**Rattus norvegicus Alpha-2u globulin PGCL4 (Obp3)**

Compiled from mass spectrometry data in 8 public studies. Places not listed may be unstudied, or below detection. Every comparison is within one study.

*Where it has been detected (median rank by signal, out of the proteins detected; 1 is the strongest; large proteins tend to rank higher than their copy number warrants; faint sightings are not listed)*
  intestinal fluid [#46 of 480 (1 study)]
  kidney [#600 of 5100 (3 studies, 450 to 1100)]
  submandibular gland [#630 of 4700 (1 study)]
  kidney tubules [#1800 of 5900 (1 study)]
  glomerulus [#4200 of 6200 (1 study)]

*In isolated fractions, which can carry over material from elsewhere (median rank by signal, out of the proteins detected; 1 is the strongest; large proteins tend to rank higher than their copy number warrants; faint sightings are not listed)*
  liver, microsomes [#140 of 5400 (1 study)]

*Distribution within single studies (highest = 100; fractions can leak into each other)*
  kidney 100

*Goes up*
  lung tissue of rats | 3 h after oleic acid vs before treatment | 2.8-fold (n=3)

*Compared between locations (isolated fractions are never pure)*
  Rattus norvegicus | kidney vs liver | 5.9-fold higher (n=3)
  Rattus norvegicus | tubules vs glomeruli, after ex vivo perifusion | 10-fold higher (n=3)
  Rattus norvegicus | lung vs kidney | quantified only in kidney (n=4)
  Rattus norvegicus | testis vs kidney | quantified only in kidney (n=4)